Title: Affinity capture of the exoribonuclease XRNA from Trypanosoma brucei procyclic cells

XRNA is the trypanosome counterpart of Xrn1, the main cytoplasmic 5'-3' exoribonuclease that degrades mRNAs after their caps are removed. XRNA was tagged with mNeonGreen at its own gene locus in procyclic T. brucei. Cells were broken by cryomilling, and the tagged protein was captured with mNeonGreen-binding beads and compared with captures from untagged cells.

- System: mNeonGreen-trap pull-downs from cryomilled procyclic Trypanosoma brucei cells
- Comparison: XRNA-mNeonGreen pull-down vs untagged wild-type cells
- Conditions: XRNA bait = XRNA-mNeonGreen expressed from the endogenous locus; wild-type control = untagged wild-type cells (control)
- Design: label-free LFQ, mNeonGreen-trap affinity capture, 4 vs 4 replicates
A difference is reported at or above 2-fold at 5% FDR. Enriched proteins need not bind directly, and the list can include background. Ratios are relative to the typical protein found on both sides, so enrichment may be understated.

Of 362 proteins tested, 19 were enriched.

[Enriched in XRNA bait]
5-3 exoribonuclease A (Tb927.7.4900) [Tb927.7.4900:mRNA-p1]: 300-fold, 4/4 agree; hypothetical protein, conserved (Tb927.9.12070) [Tb927.9.12070:mRNA-p1]: 76-fold, 4/4 agree; RNA-binding protein, putative (Tb927.9.13990) [Tb927.9.13990:mRNA-p1]: 37-fold, 4/4 agree; ApaH-like phosphatase ALPH1 (Tb927.6.640) [Tb927.6.640:mRNA-p1]: 20-fold, 4/4 agree; ATP-dependent RNA helicase, putative (Tb927.4.3890) [Tb927.4.3890:mRNA-p1]: 14-fold, 4/4 agree; Suppressor of clathrin deficiency 6, putative (Tb927.11.550) [Tb927.11.550:mRNA-p1]: 12-fold, 4/4 agree; hypothetical protein, conserved (Tb927.11.3490) [Tb927.11.3490:mRNA-p1]: 11-fold, 4/4 agree; tc40 antigen-like (Tb927.7.3980) [Tb927.7.3980:mRNA-p1]: 10-fold, 4/4 agree; polyadenylate-binding protein 2 (Tb927.9.10770) [Tb927.9.10770:mRNA-p1]: 5.4-fold, 4/4 agree; hypothetical protein, conserved (Tb927.10.10000) [Tb927.10.10000:mRNA-p1]: 5.2-fold, 4/4 agree; histone H2B, putative (Tb927.10.10590) [Tb927.10.10590:mRNA-p1]: 4.3-fold, 4/4 agree; molybdopterin synthase sulphurylase protein, putative (Tb927.11.2330) [Tb927.11.2330:mRNA-p1]: 4.2-fold, 3/3 agree.

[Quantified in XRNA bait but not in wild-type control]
ATP-dependent DEAH-box RNA helicase, putative (Tb927.6.740) [Tb927.6.740:mRNA-p1]: 4/4 replicates; SUMO-interacting motif-containing protein (Tb927.4.4940) [Tb927.4.4940:mRNA-p1]: 4/4 replicates; pre-mRNA cleavage complex II Clp1-like, conserved (Tb927.6.3690) [Tb927.6.3690:mRNA-p1]: 4/4 replicates; RNA-binding protein, putative (Tb927.6.4530) [Tb927.6.4530:mRNA-p1]: 4/4 replicates; 40S ribosomal protein S24E, putative (Tb927.10.7340) [Tb927.10.7340:mRNA-p1]: 4/4 replicates; Present in the outer mitochondrial membrane proteome 22B (Tb927.2.5610) [Tb927.2.5610:mRNA-p1]: 4/4 replicates; conserved protein, unknown function (Tb927.11.6600) [Tb927.11.6600:mRNA-p1]: 4/4 replicates.

Besides XRNA itself, the decapping enzyme ALPH1, Tb927.9.12070, Tb927.11.3490, the Tc40 antigen-like protein, an ATP-dependent RNA helicase and SCD6 are enriched, which largely recapitulates the ALPH1-centred complex, although the CMGC kinase was not identified. Poly(A)-binding protein 2 and several other RNA-binding proteins point to co-purifying mRNP components. Histone H2B is less obviously related and may be a nonspecific binder.